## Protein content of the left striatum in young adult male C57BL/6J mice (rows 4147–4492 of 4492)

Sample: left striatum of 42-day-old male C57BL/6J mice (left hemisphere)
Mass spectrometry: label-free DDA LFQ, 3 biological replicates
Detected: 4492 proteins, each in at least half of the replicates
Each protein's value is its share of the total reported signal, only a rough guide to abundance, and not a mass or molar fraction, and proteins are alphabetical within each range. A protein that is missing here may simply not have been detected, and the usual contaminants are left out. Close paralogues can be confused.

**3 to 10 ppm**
Acsl4 (Long-chain-fatty-acid--CoA ligase 4) [Q9QUJ7]
Acsl5 (Long-chain-fatty-acid--CoA ligase 5) [Q8JZR0]
Amfr (E3 ubiquitin-protein ligase AMFR) [Q9R049]
Atp2c1 (Calcium-transporting ATPase type 2C member 1) [Q80XR2]
Bola3 (BolA-like protein 3) [Q8CEI1]
Cdc26 (Anaphase-promoting complex subunit CDC26) [Q99JP4]
Cfap20 (Cilia- and flagella-associated protein 20) [Q8BTU1]
Chchd2 (Coiled-coil-helix-coiled-coil-helix domain-containing protein 2) [Q9D1L0]
Chd5 (Chromodomain-helicase-DNA-binding protein 5) [A2A8L1]
Chmp1a (Charged multivesicular body protein 1a) [Q921W0]
Clcc1 (Chloride channel CLIC-like protein 1) [Q99LI2]
Cnot10 (CCR4-NOT transcription complex subunit 10) [Q8BH15]
Cpsf7 (Cleavage and polyadenylation specificity factor subunit 7) [Q8BTV2]
Creld2 (Protein disulfide isomerase Creld2) [Q9CYA0]
Cyp51a1 (Lanosterol 14-alpha demethylase) [Q8K0C4]
Dennd11 (DENN domain-containing protein 11) [Q3UHG7]
Dnlz (DNL-type zinc finger protein) [Q9D113]
Dr1 (Protein Dr1) [Q91WV0]
Dyrk1a (Dual specificity tyrosine-phosphorylation-regulated kinase 1A) [Q61214]
Edf1 (Endothelial differentiation-related factor 1) [Q9JMG1]
Emc4 (ER membrane protein complex subunit 4) [Q9CZX9]
Entpd3 (Ectonucleoside triphosphate diphosphohydrolase 3) [Q8BFW6]
Fam98a (Protein FAM98A) [Q3TJZ6]
Fgf1 (Fibroblast growth factor 1) [P61148]
Gc (Vitamin D-binding protein) [P21614]
Gfm2 (Ribosome-releasing factor 2, mitochondrial) [Q8R2Q4]
Gfpt1 (Glutamine--fructose-6-phosphate aminotransferase [isomerizing] 1) [P47856]
Gigyf1 (GRB10-interacting GYF protein 1) [Q99MR1]
Grid2 (Glutamate receptor ionotropic, delta-2) [Q61625]
Hecw1 (E3 ubiquitin-protein ligase HECW1) [Q8K4P8]
Hscb (Iron-sulfur cluster co-chaperone protein HscB) [Q8K3A0]
Ikbkb (Inhibitor of nuclear factor kappa-B kinase subunit beta) [O88351]
Itfg2 (KICSTOR complex protein ITFG2) [Q91WI7]
Itgam (Integrin alpha-M) [P05555]
Itpr3 (Inositol 1,4,5-trisphosphate-gated calcium channel ITPR3) [P70227]
Jmy (Junction-mediating and -regulatory protein) [Q9QXM1]
Lrrc8b (Volume-regulated anion channel subunit LRRC8B) [Q5DU41]
Lsm6 (U6 snRNA-associated Sm-like protein LSm6) [P62313]
Matk (Megakaryocyte-associated tyrosine-protein kinase) [P41242]
Mien1 (Migration and invasion enhancer 1) [Q9CQ86]
Mrpl43 (Large ribosomal subunit protein mL43) [Q99N89]
Mrpl51 (Large ribosomal subunit protein mL51) [Q9CPY1]
Mrps17 (Small ribosomal subunit protein uS17m) [Q9CQE3]
Mrps26 (Small ribosomal subunit protein mS26) [Q80ZS3]
Mtr (Methionine synthase) [A6H5Y3]
Numb (Protein numb homolog) [Q9QZS3]
Nup50 (Nuclear pore complex protein Nup50) [Q9JIH2]
Parl (Presenilin-associated rhomboid-like protein, mitochondrial) [Q5XJY4]
Pcbd2 (Pterin-4-alpha-carbinolamine dehydratase 2) [Q9CZL5]
Pfkfb2 (6-phosphofructo-2-kinase/fructose-2,6-bisphosphatase 2) [P70265]
Pld1 (Phospholipase D1) [Q9Z280]
Plppr2 (Phospholipid phosphatase-related protein type 2) [Q8VCY8]
Polr2c (DNA-directed RNA polymerase II subunit RPB3) [P97760]
Ppih (Peptidyl-prolyl cis-trans isomerase H) [Q9D868]
Ppox (Protoporphyrinogen oxidase) [P51175]
Ppp4r2 (Serine/threonine-protein phosphatase 4 regulatory subunit 2) [Q0VGB7]
Prpf3 (U4/U6 small nuclear ribonucleoprotein Prp3) [Q922U1]
Psmf1 (Proteasome inhibitor PI31 subunit) [Q8BHL8]
Rbm15 (RNA-binding protein 15) [Q0VBL3]
Sco1 (Protein SCO1 homolog, mitochondrial) [Q5SUC9]
Sdf4 (45 kDa calcium-binding protein) [Q61112]
Sec61g (Protein transport protein Sec61 subunit gamma) [P60060]
Sec63 (Translocation protein SEC63 homolog) [Q8VHE0]
Slc20a2 (Sodium-dependent phosphate transporter 2) [Q80UP8]
Slc25a44 (Solute carrier family 25 member 44) [Q8BGF9]
Smim12 (Small integral membrane protein 12) [Q78RX3]
Smpdl3a (Cyclic GMP-AMP phosphodiesterase SMPDL3A) [P70158]
Snap23 (Synaptosomal-associated protein 23) [O09044]
St8sia3 (Alpha-N-acetylneuraminate alpha-2,8-sialyltransferase ST8SIA3) [Q64689]
Stk25 (Serine/threonine-protein kinase 25) [Q9Z2W1]
Susd5 (Sushi domain containing 5) [G3UW60]
Tex264 (Testis-expressed protein 264 homolog) [E9Q137]
Tmem143 (Transmembrane protein 143) [Q8VD26]
Tmem63b (Mechanosensitive cation channel TMEM63B) [Q3TWI9]
Tpmt (Thiopurine S-methyltransferase) [O55060]
Tspan9 (Tetraspanin-9) [Q8BJU2]
Ttc9c (Tetratricopeptide repeat protein 9C) [Q810A3]
Txndc9 (Thioredoxin domain-containing protein 9) [Q9CQ79]
Unc5a (Netrin receptor UNC5A) [Q8K1S4]
Upf3b (UPF3 regulator of nonsense transcripts homolog B (yeast)) [Q3ULL6]
Wdfy1 (WD repeat and FYVE domain-containing protein 1) [E9Q4P1]
Wdr82 (WD repeat-containing protein 82) [Q8BFQ4]
Xpot (Exportin-T) [Q9CRT8]
Zc3h4 (Zinc finger CCCH domain-containing protein 4) [Q6ZPZ3]
Zmym3 (Zinc finger MYM-type protein 3) [Q9JLM4]

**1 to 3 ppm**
Abcb10 (ATP-binding cassette sub-family B member 10, mitochondrial) [Q9JI39]
Abcg2 (Broad substrate specificity ATP-binding cassette transporter ABCG2) [Q7TMS5]
Acap3 (ArfGAP with coiled-coil, ankyrin repeat and PH domains 3) [A2ADA6]
Acvr1c (Activin receptor type-1C) [Q8K348]
Ago1 (Protein argonaute-1) [Q8CJG1]
Agps (Alkyldihydroxyacetonephosphate synthase, peroxisomal) [Q8C0I1]
Alkbh7 (Alpha-ketoglutarate-dependent dioxygenase alkB homolog 7, mitochondrial) [Q9D6Z0]
Anapc2 (Anaphase-promoting complex subunit 2) [Q8BZQ7]
Anapc5 (Anaphase-promoting complex subunit 5) [A0A0G2JF12]
Ankle2 (Ankyrin repeat and LEM domain-containing protein 2) [Q6P1H6]
Ap1ar (Adaptor-related protein complex 1-associated regulatory protein) [A0A0G2JG85]
Arhgap20 (Rho GTPase-activating protein 20) [Q6IFT4]
Arhgef10 (Rho guanine nucleotide exchange factor 10) [Q8C033]
Arhgef17 (Rho guanine nucleotide exchange factor 17) [Q80U35]
Arid1b (AT-rich interactive domain-containing protein 1B) [E9Q4N7]
Arxes2/Arxes1 (Adipocyte-related X-chromosome expressed sequence 2) [C0HK80]
Astn2 (Astrotactin-2) [Q80Z10]
Bloc1s2 (Biogenesis of lysosome-related organelles complex 1 subunit 2) [Q9CWG9]
Borcs6 (BLOC-1-related complex subunit 6) [Q9D6W8]
Brinp2 (BMP/retinoic acid-inducible neural-specific protein 2) [Q6DFY8]
C78339 (RDD domain-containing protein) [Q3TBV3]
Cacna1i (Voltage-dependent T-type calcium channel subunit alpha) [E0CXK2]
Castor2 (Cytosolic arginine sensor for mTORC1 subunit 2) [Q8CAB8]
Cc2d1b (Coiled-coil and C2 domain-containing protein 1B) [Q8BRN9]
Ccdc90b (Coiled-coil domain-containing protein 90B, mitochondrial) [Q8C3X2]
Ccnyl1 (Cyclin-Y-like protein 1) [D3YUJ3]
Cda (Cytidine deaminase) [P56389]
Cdc73 (Parafibromin) [Q8JZM7]
Cdk5r1 (Cyclin-dependent kinase 5 activator 1) [P61809]
Cdk5r2 (Cyclin-dependent kinase 5 activator 2) [O35926]
Cep97 (Centrosomal protein of 97 kDa) [Q9CZ62]
Chkb (Choline/ethanolamine kinase) [O55229]
Chmp2b (Charged multivesicular body protein 2b) [Q8BJF9]
Ciao3 (Cytosolic iron-sulfur assembly component 3) [Q7TMW6]
Clip3 (CAP-Gly domain-containing linker protein 3) [B9EHT4]
Clpx (ATP-dependent clpX-like chaperone, mitochondrial) [Q9JHS4]
Cnot11 (CCR4-NOT transcription complex subunit 11) [Q9CWN7]
Cnpy4 (Protein canopy homolog 4) [Q8BQ47]
Cntn3 (Contactin-3) [Q07409]
Cog2 (Conserved oligomeric Golgi complex subunit 2) [Q921L5]
Commd10 (COMM domain-containing protein 10) [Q8JZY2]
Coq8b (Atypical kinase COQ8B, mitochondrial) [Q566J8]
Cpne3 (Copine-3) [Q8BT60]
Cpsf2 (Cleavage and polyadenylation specificity factor subunit 2) [O35218]
Cradd (Death domain-containing protein CRADD) [O88843]
Ctage5 (Melanoma inhibitory activity protein 2) [H3BKL6]
Ctif (CBP80/20-dependent translation initiation factor) [Q6PEE2]
Cttnbp2nl (CTTNBP2 N-terminal-like protein) [Q99LJ0]
Cwc15 (Spliceosome-associated protein CWC15 homolog) [Q9JHS9]
Cx3cl1 (Fractalkine) [O35188]
Dact3 (Dapper homolog 3) [Q0PHV7]
Dcp1a (mRNA-decapping enzyme 1A) [Q91YD3]
Ddx21 (Nucleolar RNA helicase 2) [Q9JIK5]
Dennd1a (DENN domain-containing protein 1A) [Q8K382]
Dhrs13 (Dehydrogenase/reductase SDR family member 13) [Q5SS80]
Dkk3 (Dickkopf-related protein 3) [Q9QUN9]
Dnajb12 (DnaJ homolog subfamily B member 12) [Q9QYI4]
Dnph1 (5-hydroxymethyl-dUMP N-hydrolase) [Q80VJ3]
Dop1a (Protein DOP1A) [Q8BL99]
Dvl1 (Segment polarity protein dishevelled homolog DVL-1) [P51141]
Dzank1 (Double zinc ribbon and ankyrin repeat-containing protein 1) [Q8C008]
Eml4 (Echinoderm microtubule-associated protein-like 4) [Q3UMY5]
Faim (Fas apoptotic inhibitory molecule 1) [Q9WUD8]
Fbrsl1 (Fibrosin-like 1) [E9Q9T0]
Fbxo4 (F-box only protein 4) [Q8CHQ0]
Fbxo6 (F-box only protein 6) [Q9QZN4]
Fhl2 (Four and a half LIM domains protein 2) [O70433]
Fkbp5 (Peptidyl-prolyl cis-trans isomerase FKBP5) [Q64378]
Fryl (FRY-like transcription coactivator) [F8VQ05]
Galt (Galactose-1-phosphate uridylyltransferase) [Q03249]
Garem1 (GRB2-associated and regulator of MAPK protein) [Q3UFT3]
Gfra1 (GDNF family receptor alpha-1) [P97785]
Glb1 (Beta-galactosidase) [P23780]
Glcci1 (Glucocorticoid-induced transcript 1 protein) [Q8K3I9]
Glmn (Glomulin) [Q8BZM1]
Glrx2 (Glutaredoxin-2, mitochondrial) [Q923X4]
Golga7 (Golgin subfamily A member 7) [Q91W53]
Golgb1 (Golgi autoantigen, golgin subfamily b, macrogolgin 1) [E9QAH1]
Gpr89 (Golgi pH regulator) [Q8BS95]
Grik5 (Glutamate receptor ionotropic, kainate 5) [Q61626]
Gspt2 (Eukaryotic peptide chain release factor GTP-binding subunit ERF3B) [Q149F3]
Gtf2a1 (Transcription initiation factor IIA subunit 1) [Q99PM3]
Gtf2f1 (General transcription factor IIF subunit 1) [Q3THK3]
H1fx (H1 histone family, member X) [Q80ZM5]
Hapln2 (Hyaluronan and proteoglycan link protein 2) [Q9ESM3]
Hmgn1 (Non-histone chromosomal protein HMG-14) [P18608]
Hs1bp3 (HCLS1-binding protein 3) [Q3TC93]
Igfbp4 (Insulin-like growth factor-binding protein 4) [P47879]
Ilkap (Integrin-linked kinase-associated serine/threonine phosphatase 2C) [Q8R0F6]
Ipcef1 (Interactor protein for cytohesin exchange factors 1) [Q5DU31]
Ipo13 (Importin-13) [Q8K0C1]
Islr2 (Immunoglobulin superfamily containing leucine-rich repeat protein 2) [Q5RKR3]
Itgb1bp1 (Integrin beta-1-binding protein 1) [O35671]
Itgb2 (Integrin beta-2) [P11835]
Ivns1abp (Influenza virus NS1A-binding protein homolog) [Q920Q8]
Jph4 (Junctophilin-4) [Q80WT0]
Kcna3 (Potassium voltage-gated channel subfamily A member 3) [P16390]
Kcnt1 (Potassium channel subfamily T member 1) [Q6ZPR4]
Kif13b (Kinesin family member 13B) [E9Q4K7]
Kptn (KICSTOR complex protein kaptin) [Q8VCX6]
Kti12 (Protein KTI12 homolog) [Q9D1R2]
Lamb1 (Laminin subunit beta-1) [P02469]
Lamtor4 (Ragulator complex protein LAMTOR4) [Q8CF66]
Lias (Lipoyl synthase, mitochondrial) [Q99M04]
Lima1 (LIM domain and actin-binding protein 1) [Q9ERG0]
Lmf2 (Lipase maturation factor 2) [Q8C3X8]
Lpcat1 (Lysophosphatidylcholine acyltransferase 1) [Q3TFD2]
Lrrc8d (Volume-regulated anion channel subunit LRRC8D) [Q8BGR2]
Lrrk2 (Leucine-rich repeat serine/threonine-protein kinase 2) [Q5S006]
Lrrtm1 (Leucine-rich repeat transmembrane neuronal protein 1) [Q8K377]
Lrrtm2 (Leucine-rich repeat transmembrane neuronal protein 2) [Q8BGA3]
Lrrtm4 (Leucine-rich repeat transmembrane neuronal protein 4) [Q80XG9]
Maea (E3 ubiquitin-protein transferase MAEA) [Q4VC33]
Magi3 (Membrane-associated guanylate kinase, WW and PDZ domain-containing protein 3) [Q9EQJ9]
Man2a2 (Alpha-mannosidase 2x) [Q8BRK9]
Map4k2 (Mitogen-activated protein kinase kinase kinase kinase 2) [Q61161]
Mapk14 (Mitogen-activated protein kinase 14) [P47811]
Mcf2l (Guanine nucleotide exchange factor DBS) [D3YUF4]
Med31 (Mediator of RNA polymerase II transcription subunit 31) [Q9CXU1]
Mettl13 (eEF1A lysine and N-terminal methyltransferase) [Q91YR5]
mKIAA0224 (MKIAA0224 protein) [Q80X98]
Mpdu1 (Mannose-P-dolichol utilization defect 1 protein) [Q9R0Q9]
Mpv17l (Mpv17-like protein) [Q99MS3]
Mrpl28 (Large ribosomal subunit protein bL28m) [Q9D1B9]
Mrpl42 (Large ribosomal subunit protein mL42) [Q9CPV3]
Mrpl57 (Large ribosomal subunit protein mL63) [Q9CQF8]
Mrpl58 (Large ribosomal subunit protein mL62) [Q8R035]
Mrps14 (Small ribosomal subunit protein uS14m) [Q9CR88]
Mrps15 (Small ribosomal subunit protein uS15m) [Q9DC71]
Mrps24 (Small ribosomal subunit protein uS3m) [Q9CQV5]
Mtif2 (Translation initiation factor IF-2, mitochondrial) [Q91YJ5]
Mtres1 (Mitochondrial transcription rescue factor 1) [Q9CQF4]
Mul1 (Mitochondrial ubiquitin ligase activator of NFKB 1) [Q8VCM5]
Mzt1 (Mitotic-spindle organizing protein 1) [Q8BUR9]
N4bp1 (NEDD4-binding protein 1) [Q6A037]
Naa30 (N-alpha-acetyltransferase 30) [Q8CES0]
Nek9 (Serine/threonine-protein kinase Nek9) [Q8K1R7]
Neu4 (Sialidase-4) [Q8BZL1]
Nub1 (NEDD8 ultimate buster 1) [P54729]
Nubp1 (Cytosolic Fe-S cluster assembly factor NUBP1) [Q9R060]
Nubp2 (Cytosolic Fe-S cluster assembly factor NUBP2) [Q9R061]
Nup153 (Nuclear pore complex protein Nup153) [E9Q3G8]
Nup160 (Nuclear pore complex protein Nup160) [Q9Z0W3]
Nup43 (Nucleoporin Nup43) [P59235]
Odr4 (Protein odr-4 homolog) [Q4PJX1]
Osbpl3 (Oxysterol-binding protein-related protein 3) [Q9DBS9]
Oxa1l (Mitochondrial inner membrane protein OXA1L) [Q8BGA9]
Oxld1 (Oxidoreductase-like domain-containing protein 1) [Q9CR10]
Pak5 (Serine/threonine-protein kinase PAK 5) [Q8C015]
Pbx1 (Pre-B-cell leukemia transcription factor 1) [P41778]
Pcbp4 (Poly(rC)-binding protein 4) [P57724]
Pcdhac2 (Protocadherin alpha C2) [Q91Y09]
Pcid2 (PCI domain-containing protein 2) [Q8BFV2]
Pcyt1a/Pcyt1b (Choline-phosphate cytidylyltransferase A) [P49586]
Pdcd4 (Programmed cell death protein 4) [Q61823]
Phkg1 (Phosphorylase b kinase gamma catalytic chain, skeletal muscle/heart isoform) [P07934]
Pi4kb (Phosphatidylinositol 4-kinase beta) [Q8BKC8]
Pik3cb (Phosphatidylinositol 4,5-bisphosphate 3-kinase catalytic subunit beta isoform) [Q8BTI9]
Pip4p1/Pip4p2 (Type 1 phosphatidylinositol 4,5-bisphosphate 4-phosphatase) [Q3TWL2]
Plaat3 (Phospholipase A and acyltransferase 3) [Q8R3U1]
Plekha6 (Pleckstrin homology domain-containing family A member 6) [Q7TQG1]
Plekho2 (Pleckstrin homology domain-containing family O member 2) [Q8K124]
Pofut2 (GDP-fucose protein O-fucosyltransferase 2) [Q8VHI3]
Prkag1 (5'-AMP-activated protein kinase subunit gamma-1) [O54950]
Prkch (Protein kinase C eta type) [P23298]
Prp4k (Serine/threonine-protein kinase PRP4 homolog) [Q61136]
Prpf38b (Pre-mRNA-splicing factor 38B) [Q80SY5]
Ptprt (Receptor-type tyrosine-protein phosphatase T) [Q99M80]
Pum1 (Pumilio homolog 1) [Q80U78]
R3hdm2 (R3H domain-containing protein 2) [Q80TM6]
Rab2b (Ras-related protein Rab-2B) [P59279]
Rab30 (Ras-related protein Rab-30) [Q923S9]
Rad21 (Double-strand-break repair protein rad21 homolog) [Q61550]
Rbck1 (RanBP-type and C3HC4-type zinc finger-containing protein 1) [Q9WUB0]
Rbm10 (RNA-binding protein 10) [Q99KG3]
Rbm12 (RNA-binding protein 12) [Q8R4X3]
Rbm5 (RNA-binding protein 5) [Q91YE7]
Rbms1 (RNA-binding motif, single-stranded-interacting protein 1) [Q91W59]
Rgs19 (Regulator of G-protein signaling 19) [Q9CX84]
Rictor (Rapamycin-insensitive companion of mTOR) [Q6QI06]
Ring1/Rnf2 (E3 ubiquitin-protein ligase RING1) [O35730]
Rmnd5a (E3 ubiquitin-protein ligase RMND5A) [Q80YQ8]
Rnf114 (E3 ubiquitin-protein ligase RNF114) [Q9ET26]
Rnf25 (E3 ubiquitin-protein ligase RNF25) [Q9QZR0]
Rnf31 (E3 ubiquitin-protein ligase RNF31) [Q924T7]
Rnf34 (E3 ubiquitin-protein ligase RNF34) [Q99KR6]
Sart1 (U4/U6.U5 tri-snRNP-associated protein 1) [Q9Z315]
Scamp2 (Secretory carrier-associated membrane protein 2) [Q9ERN0]
Seh1l (Nucleoporin SEH1) [Q8R2U0]
Senp8 (Sentrin-specific protease 8) [Q9D2Z4]
Serpinb9 (Leukocyte elastase inhibitor) [O08797]
Sh3pxd2a (SH3 and PX domain-containing protein 2A) [O89032]
Sike1 (Suppressor of IKBKE 1) [Q9CPR7]
Sirt3 (NAD-dependent protein deacetylase sirtuin-3) [Q8R104]
Skic3 (Superkiller complex protein 3) [F8VPK0]
Slc10a4 (Sodium/bile acid cotransporter 4) [Q3UEZ8]
Slc12a9 (Solute carrier family 12 member 9) [Q99MR3]
Slc25a14/Slc25a30 (Brain mitochondrial carrier protein 1) [Q9Z2B2]
Slc25a35 (Solute carrier family 25 member 35) [Q5SWT3]
Slc35g2 (Solute carrier family 35 member G2) [D3YVE8]
Slitrk5 (SLIT and NTRK-like protein 5) [Q810B7]
Smarca5 (SWI/SNF-related matrix-associated actin-dependent regulator of chromatin subfamily A member 5) [Q91ZW3]
Spag7 (Sperm-associated antigen 7) [Q7TNE3]
Spire1 (Protein spire homolog 1) [Q52KF3]
Srpk1 (SRSF protein kinase 1) [O70551]
Srpra (Signal recognition particle receptor subunit alpha) [Q9DBG7]
Stat1 (Signal transducer and activator of transcription 1) [P42225]
Stx17 (Syntaxin-17) [Q9D0I4]
Supt16h (FACT complex subunit SPT16) [Q920B9]
Synpr (Synaptoporin) [Q8BGN8]
Tacc2 (Transforming acidic coiled-coil-containing protein 2) [Q9JJG0]
Tax1bp1 (Tax1-binding protein 1 homolog) [Q3UKC1]
Tbc1d22a (TBC1 domain family member 22A) [Q8R5A6]
Tcf20 (Transcription factor 20) [Q9EPQ8]
Tfip11 (Tuftelin-interacting protein 11) [Q9ERA6]
Tha1 (L-threonine aldolase) [Q6XPS7]
Thoc2 (THO complex subunit 2) [B1AZI6]
Thoc7 (THO complex subunit 7 homolog) [Q7TMY4]
Thtpa (Thiamine-triphosphatase) [Q8JZL3]
Tiam1 (Rho guanine nucleotide exchange factor TIAM1) [Q60610]
Tmem38a (Trimeric intracellular cation channel type A) [Q3TMP8]
Tnfrsf21 (Tumor necrosis factor receptor superfamily member 21) [Q9EPU5]
Tnrc6b (Trinucleotide repeat-containing gene 6B protein) [Q8BKI2]
Tom1l1 (TOM1-like protein 1) [Q923U0]
Tor1aip1 (Torsin-1A-interacting protein 1) [Q921T2]
Tp53rkb (EKC/KEOPS complex subunit Tp53rkb) [Q99PW4]
Tprkb (EKC/KEOPS complex subunit Tprkb) [Q8QZZ7]
Ttc5 (Tetratricopeptide repeat protein 5) [Q99LG4]
Ube2j1 (Ubiquitin-conjugating enzyme E2 J1) [Q9JJZ4]
Ube2r2 (Ubiquitin-conjugating enzyme E2 R2) [Q6ZWZ2]
Ubr1 (E3 ubiquitin-protein ligase UBR1) [O70481]
Usp33 (Ubiquitin carboxyl-terminal hydrolase 33) [Q8R5K2]
Utrn (Cytoskeletal protein) [O08614]
Vasp (Vasodilator-stimulated phosphoprotein) [P70460]
Vkorc1 (Vitamin K epoxide reductase complex subunit 1) [Q9CRC0]
Vps37a (Vacuolar protein sorting-associated protein 37A) [Q8CHS8]
Vps8 (Vacuolar protein sorting-associated protein 8 homolog) [Q0P5W1]
Vps9d1 (VPS9 domain-containing protein 1) [Q8C190]
Wasf2 (Actin-binding protein WASF2) [Q8BH43]
Washc3 (WASH complex subunit 3) [Q9CR27]
Wnk3 (Serine/threonine-protein kinase WNK3) [Q80XP9]
Xxylt1 (Xyloside xylosyltransferase 1) [Q3U4G3]
Zbtb8os (Protein archease) [Q505B7]
Zc3h18 (Zinc finger CCCH domain-containing protein 18) [Q0P678]
Zdhhc17 (Palmitoyltransferase ZDHHC17) [Q80TN5]
Zfand2b (AN1-type zinc finger protein 2B) [Q91X58]
Znf512 (Zinc finger protein 512) [Q69Z99]

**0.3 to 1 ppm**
Aass (Alpha-aminoadipic semialdehyde synthase, mitochondrial) [Q99K67]
Adam9 (Disintegrin and metalloproteinase domain-containing protein 9) [Q61072]
Clic6 (Chloride intracellular channel protein 6) [Q8BHB9]
Eeig1 (Early estrogen-induced gene 1 protein) [Q78T81]
Elapor1 (Endosome/lysosome-associated apoptosis and autophagy regulator 1) [A2AFS3]
Lrrc1 (Leucine-rich repeat-containing protein 1) [Q80VQ1]
Mepce (7SK snRNA methylphosphate capping enzyme) [Q8K3A9]
pol (Pol protein) [Q7TQ37]
Qtrt1 (Queuine tRNA-ribosyltransferase catalytic subunit 1) [Q9JMA2]
Retreg1 (Reticulophagy regulator 1) [Q8VE91]
Tcof1 (Treacle protein) [O08784]
Trak1 (Trafficking kinesin-binding protein 1) [Q6PD31]
Usp12 (Ubiquitin carboxyl-terminal hydrolase 12) [Q9D9M2]
Znf830 (Zinc finger protein 830) [Q8R1N0]